== Macaca mulatta Calumenin (CALU) ==

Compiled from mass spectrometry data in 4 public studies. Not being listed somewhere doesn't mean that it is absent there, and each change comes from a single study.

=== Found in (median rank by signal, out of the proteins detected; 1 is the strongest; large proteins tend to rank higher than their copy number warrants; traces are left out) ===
  seminal plasma; #330 of 1600 (1 study)
  uterus; #3000 of 4800 (1 study)
  skin of back; #3300 of 5300 (1 study)
  kidney; #3700 of 5900 (1 study)
  stomach; #3900 of 6600 (1 study)
  cecum; #4600 of 6500 (1 study)

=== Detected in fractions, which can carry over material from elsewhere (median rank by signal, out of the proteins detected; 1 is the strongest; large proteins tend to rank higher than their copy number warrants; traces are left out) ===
  prefrontal cortex, heat-stable fraction; #140 of 1200 (1 study)
  amniotic fluid, depleted of abundant proteins; #320 of 1300 (1 study)